Title: LOC_Os12g38150, Os12g0569300 protein, Oryza sativa

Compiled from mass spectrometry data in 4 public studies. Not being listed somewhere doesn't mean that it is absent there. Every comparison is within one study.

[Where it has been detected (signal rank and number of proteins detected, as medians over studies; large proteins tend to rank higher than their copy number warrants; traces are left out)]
- shoot (Oryza sativa with Rhizoctonia solani): no. 560 of 4300 (1 study)
- shoot: no. 620 of 4300 (1 study)
- leaf (Oryza sativa with Schizotetranychus oryzae): no. 310 of 510 (1 study)
- leaf (Oryza sativa with Magnaporthe oryzae): no. 1300 of 2300 (1 study)
- leaf: no. 2500 of 4500 (2 studies, 1100 to 3900)

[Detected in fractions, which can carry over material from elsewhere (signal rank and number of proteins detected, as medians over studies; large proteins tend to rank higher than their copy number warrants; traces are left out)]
- shoot, extracellular vesicles (Oryza sativa with Rhizoctonia solani): no. 930 of 3300 (1 study)